RIPPLY3, Protein ripply3 in Homo sapiens

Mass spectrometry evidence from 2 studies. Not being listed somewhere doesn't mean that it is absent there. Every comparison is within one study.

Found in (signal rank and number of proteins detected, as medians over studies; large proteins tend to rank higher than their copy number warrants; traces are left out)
- hESC-derived organoids | #3500 of 7200 (1 study)

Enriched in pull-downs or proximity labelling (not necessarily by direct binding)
- FOXA1-BioID vs GFP-BioID, in streptavidin pull-downs of BioID fusions from human NCI-H660 cells: quantified only in FOXA1 bait (n=3)
- FOXA2-BioID vs GFP-BioID, in streptavidin pull-downs of BioID fusions from human NCI-H660 cells: quantified only in FOXA2 bait (n=3)